Macaca mulatta Neurogranin (NRGN) [F6THG0]

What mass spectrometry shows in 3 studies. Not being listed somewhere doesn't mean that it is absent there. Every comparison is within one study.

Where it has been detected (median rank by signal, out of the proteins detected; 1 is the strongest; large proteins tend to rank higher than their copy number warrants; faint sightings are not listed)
supramarginal gyrus; rank 56 of 6200 (1 study)
superior temporal gyrus; rank 73 of 6000 (1 study)
entorhinal cortex; rank 97 of 1300 (1 study)
primary visual cortex; rank 95 of 1200 (1 study)
hypothalamus; rank 230 of 6100 (1 study)
dorsolateral prefrontal cortex; rank 140 of 1100 (1 study)
hippocampus; rank 690 of 5800 (1 study)
spleen; rank 2300 of 6400 (1 study)
adrenal gland; rank 4200 of 7100 (1 study)

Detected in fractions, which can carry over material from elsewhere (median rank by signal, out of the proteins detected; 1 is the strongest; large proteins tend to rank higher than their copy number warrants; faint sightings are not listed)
prefrontal cortex, heat-stable fraction; rank 86 of 1200 (1 study)